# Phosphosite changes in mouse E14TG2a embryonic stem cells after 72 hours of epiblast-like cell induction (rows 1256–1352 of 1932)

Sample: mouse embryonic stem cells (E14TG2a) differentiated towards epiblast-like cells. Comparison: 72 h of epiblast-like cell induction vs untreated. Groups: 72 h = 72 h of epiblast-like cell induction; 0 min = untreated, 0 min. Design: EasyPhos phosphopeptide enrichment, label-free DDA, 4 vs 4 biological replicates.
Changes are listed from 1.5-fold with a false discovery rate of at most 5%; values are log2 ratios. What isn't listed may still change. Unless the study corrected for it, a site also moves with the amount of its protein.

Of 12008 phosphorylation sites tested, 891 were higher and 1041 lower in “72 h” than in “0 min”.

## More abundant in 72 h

| Gene name | Residue | Accession | Description | Log2 ratio | Consistent replicates |
| --- | --- | --- | --- | --- | --- |
| Rims2 | S1285 | Q9EQZ7 | Regulating synaptic membrane exocytosis protein 2 | +1.6 | 4/4 |
| Simc1 | S593 | E9Q6E9 | SUMO-interacting motif-containing protein 1 | +1.6 | 4/4 |
| Ahdc1 | S1392 and/or S1396 | Q6PAL7 | Transcription factor Gibbin | +1.6 | 4/4 |
| Ybx1 | S100 | P62960 | Y-box-binding protein 1 | +1.6 | 4/4 |
| Bcar1 | S143 | Q61140 | Breast cancer anti-estrogen resistance protein 1 | +1.6 | 4/4 |
| Marcks | S113 | P26645 | Myristoylated alanine-rich C-kinase substrate | +1.6 | 3/3 |
| Larp1 | S838 | Q6ZQ58 | La-related protein 1 | +1.6 | 3/3 |
| Mki67 | T1243 | E9PVX6 | Proliferation marker protein Ki-67 | +1.6 | 4/4 |
| Bysl | S166 and/or S169 | O54825 | Bystin | +1.6 | 4/4 |
| Dync1li1 | S510 | Q8R1Q8 | Cytoplasmic dynein 1 light intermediate chain 1 | +1.6 | 4/4 |
| Fsaf1 | T53 | Q8CIL4 | 40S small subunit processome assembly factor 1 | +1.6 | 2/2 |
| Tp53bp1 | S530 | P70399 | TP53-binding protein 1 | +1.6 | 4/4 |
| Nup133 | S479 | Q8R0G9 | Nuclear pore complex protein Nup133 | +1.6 | 4/4 |
| Usp36 | S923 | B1AQJ2 | Ubiquitin carboxyl-terminal hydrolase 36 | +1.6 | 4/4 |
| Znf609 | S1315 | Q8BZ47 | Zinc finger protein 609 | +1.6 | 4/4 |
| Atg2b | S240 | Q80XK6 | Autophagy-related protein 2 homolog B | +1.6 | 4/4 |
| Casp8ap2 | S485 | Q9WUF3 | CASP8-associated protein 2 | +1.6 | 4/4 |
| Zfp185 | S64 | G5E8W8 | Zinc finger protein 185 | +1.6 | 4/4 |
| Pom121 | S413 | Q8K3Z9 | Nuclear envelope pore membrane protein POM 121 | +1.6 | 4/4 |
| Chd9 | S1467 and/or S1471 | Q8BYH8 | Chromodomain-helicase-DNA-binding protein 9 | +1.6 | 4/4 |
| Tnk1 | S498 | Q99ML2 | Non-receptor tyrosine-protein kinase TNK1 | +1.6 | 4/4 |
| Gps1 | S454 | Q99LD4 | COP9 signalosome complex subunit 1 | +1.6 | 4/4 |
| Dpf2 | T248 | Q61103 | Zinc finger protein ubi-d4 | +1.6 | 4/4 |
| Hjurp | S503 | Q6PG16 | Holliday junction recognition protein | +1.6 | 3/3 |
| Rai14 | S318 | Q9EP71 | Ankycorbin | +1.6 | 4/4 |
| Gmps | S332 | Q3THK7 | GMP synthase [glutamine-hydrolyzing] | +1.6 | 4/4 |
| Gapvd1 | S758 | Q6PAR5 | GTPase-activating protein and VPS9 domain-containing protein 1 | +1.6 | 4/4 |
| Supt16 | S986 | G3X956 | FACT complex subunit SPT16 | +1.6 | 4/4 |
| Hjurp | S613 | Q6PG16 | Holliday junction recognition protein | +1.6 | 4/4 |
| Nmt2 | S68 | O70311 | Glycylpeptide N-tetradecanoyltransferase 2 | +1.6 | 4/4 |
| Lzts2 | S572 | Q91YU6 | Leucine zipper putative tumor suppressor 2 | +1.6 | 4/4 |
| Nsd2 | T110 | Q8BVE8 | Histone-lysine N-methyltransferase NSD2 | +1.6 | 4/4 |
| Amotl2 | S599 | Q8K371 | Angiomotin-like protein 2 | +1.6 | 4/4 |
| Tp53bp1 | S631 and/or S632 | P70399 | TP53-binding protein 1 | +1.6 | 4/4 |
| Bcl7c | S103 | O08664 | B-cell CLL/lymphoma 7 protein family member C | +1.6 | 4/4 |
| Map1b | T1945 | P14873 | Microtubule-associated protein 1B | +1.6 | 4/4 |
| Huwe1 | T2366 | Q7TMY8 | E3 ubiquitin-protein ligase HUWE1 | +1.5 | 4/4 |
| Rasgrp2 | S565 | Q9QUG9 | RAS guanyl-releasing protein 2 | +1.5 | 4/4 |
| Dact3 | S409 | Q0PHV7 | Dapper homolog 3 | +1.5 | 3/3 |
| Mapk6 | S386 and/or T389 | Q61532 | Mitogen-activated protein kinase 6 | +1.5 | 3/3 |
| Cttnbp2nl | S559 | Q99LJ0 | CTTNBP2 N-terminal-like protein | +1.5 | 4/4 |
| Prkar1a | S83 | Q9DBC7 | cAMP-dependent protein kinase type I-alpha regulatory subunit | +1.5 | 4/4 |
| Hdac1 | S406 | O09106 | Histone deacetylase 1 | +1.5 | 4/4 |
| Eif3c | S9 | Q8R1B4 | Eukaryotic translation initiation factor 3 subunit C | +1.5 | 4/4 |
| Jmjd1c | S436 | Q69ZK6 | Probable JmjC domain-containing histone demethylation protein 2C | +1.5 | 4/4 |
| Znf687 | S254 | Q9D2D7 | Zinc finger protein 687 | +1.5 | 4/4 |
| Map1b | S1073 | P14873 | Microtubule-associated protein 1B | +1.5 | 4/4 |
| Chd1 | S1038 | P40201 | Chromodomain-helicase-DNA-binding protein 1 | +1.5 | 4/4 |

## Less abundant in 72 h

| Symbol | Site | Accession | Description | Log2 ratio | Consistent replicates |
| --- | --- | --- | --- | --- | --- |
| Smarcad1 | S174 | Q04692 | SWI/SNF-related matrix-associated actin-dependent regulator of chromatin subfamily A containing DEAD/H box 1 | -1.6 | 3/3 |
| Myo10 | S964 | F8VQB6 | Unconventional myosin-X | -1.6 | 4/4 |
| Add1 | S12 | Q9QYC0 | Alpha-adducin | -1.6 | 3/3 |
| Tex14 | S1446 | Q7M6U3 | Inactive serine/threonine-protein kinase TEX14 | -1.6 | 4/4 |
| Sirt1 | S527 | Q923E4 | NAD-dependent protein deacetylase sirtuin-1 | -1.6 | 4/4 |
| Terf2 | S367 | O35144 | Telomeric repeat-binding factor 2 | -1.6 | 4/4 |
| Fkbp15 | S1159 | Q6P9Q6 | FK506-binding protein 15 | -1.6 | 4/4 |
| Trerf1 | T749 and/or T752 | Q8BXJ2 | Transcriptional-regulating factor 1 | -1.6 | 2/2 |
| Acss2 | S263 | Q9QXG4 | Acetyl-coenzyme A synthetase, cytoplasmic | -1.6 | 4/4 |
| Zbed6 | S383 | D2EAC2 | Zinc finger BED domain-containing protein 6 | -1.6 | 3/3 |
| Tbc1d10b | S693 | Q8BHL3 | TBC1 domain family member 10B | -1.6 | 4/4 |
| Lmo7 | S194 | E9PYF4 | LIM domain only 7 | -1.6 | 2/2 |
| Camsap3 | S351 | Q80VC9 | Calmodulin-regulated spectrin-associated protein 3 | -1.6 | 4/4 |
| Znf800 | S460 | Q0VEE6 | Zinc finger protein 800 | -1.6 | 3/3 |
| Brca1 | S1143 | P48754 | Breast cancer type 1 susceptibility protein homolog | -1.6 | 4/4 |
| Suz12 | S548 | Q80U70 | Polycomb protein Suz12 | -1.6 | 4/4 |
| Ssbp4 | T333 | Q3U4B1 | Single stranded DNA binding protein 4 | -1.6 | 4/4 |
| Bcl7b | S112 | Q921K9 | B-cell CLL/lymphoma 7 protein family member B | -1.6 | 4/4 |
| Fam53b | S168 | Q8BGR5 | Protein FAM53B | -1.6 | 4/4 |
| Brca1 | S1137 | P48754 | Breast cancer type 1 susceptibility protein homolog | -1.6 | 4/4 |
| Eef1d | S64 | P57776 | Elongation factor 1-delta | -1.6 | 3/3 |
| Aebp2 | S217 | Q9Z248 | Zinc finger protein AEBP2 | -1.6 | 3/3 |
| Map7 | S316 | O88735 | Ensconsin | -1.6 | 4/4 |
| Edc4 | S3 | Q3UJB9 | Enhancer of mRNA-decapping protein 4 | -1.6 | 3/3 |
| Pdpk1 | S244 | Q9Z2A0 | 3-phosphoinositide-dependent protein kinase 1 | -1.6 | 4/4 |
| Pdha1 | S300 | P35486 | Pyruvate dehydrogenase E1 component subunit alpha, somatic form, mitochondrial | -1.6 | 4/4 |
| Ankhd1 | S99 | E9PUR0 | Ankyrin repeat and KH domain containing 1 | -1.6 | 4/4 |
| Atad2b | S16 | E9Q166 | ATPase family, AAA domain containing 2B | -1.6 | 4/4 |
| Map4 | S506 | P27546 | Microtubule-associated protein 4 | -1.5 | 4/4 |
| Trip12 | S239 | G5E870 | E3 ubiquitin-protein ligase TRIP12 | -1.5 | 4/4 |
| Uba2 | S548 | Q9Z1F9 | SUMO-activating enzyme subunit 2 | -1.5 | 4/4 |
| Mark2 | S514 | Q05512 | Serine/threonine-protein kinase MARK2 | -1.5 | 4/4 |
| Ranbp2 | T2450 | Q9ERU9 | E3 SUMO-protein ligase RanBP2 | -1.5 | 3/3 |
| Fam117b | S386 | Q3U3E2 | Protein FAM117B | -1.5 | 3/3 |
| Kbtbd11 | S70 | Q8BNW9 | Kelch repeat and BTB domain-containing protein 11 | -1.5 | 4/4 |
| Tbc1d10a | S445 | P58802 | TBC1 domain family member 10A | -1.5 | 4/4 |
| Efhd2 | S74 | Q9D8Y0 | EF-hand domain-containing protein D2 | -1.5 | 3/3 |
| Tbc1d10b | S673 | Q8BHL3 | TBC1 domain family member 10B | -1.5 | 4/4 |
| Osbpl11 | S186 | Q8CI95 | Oxysterol-binding protein | -1.5 | 4/4 |
| Peak1 | S584 | Q69Z38 | Inactive tyrosine-protein kinase PEAK1 | -1.5 | 3/3 |
| Atn1 | S101 | O35126 | Atrophin-1 | -1.5 | 4/4 |
| Pdha1 | S293 | P35486 | Pyruvate dehydrogenase E1 component subunit alpha, somatic form, mitochondrial | -1.5 | 4/4 |
| Dcaf6 | S673 | Q9DC22 | DDB1- and CUL4-associated factor 6 | -1.5 | 4/4 |
| Cggbp1 | S56 | Q8BHG9 | CGG triplet repeat-binding protein 1 | -1.5 | 4/4 |
| Ppfibp2 | S362 | O35711 | Liprin-beta-2 | -1.5 | 3/3 |
| Ddah1 | S33 | Q9CWS0 | N(G),N(G)-dimethylarginine dimethylaminohydrolase 1 | -1.5 | 2/2 |
| Ube2o | S833 | Q6ZPJ3 | (E3-independent) E2 ubiquitin-conjugating enzyme UBE2O | -1.5 | 4/4 |
| Anln | S293 | Q8K298 | Anillin | -1.5 | 4/4 |
| Ablim1 | S475 | Q8K4G5 | Actin-binding LIM protein 1 | -1.5 | 4/4 |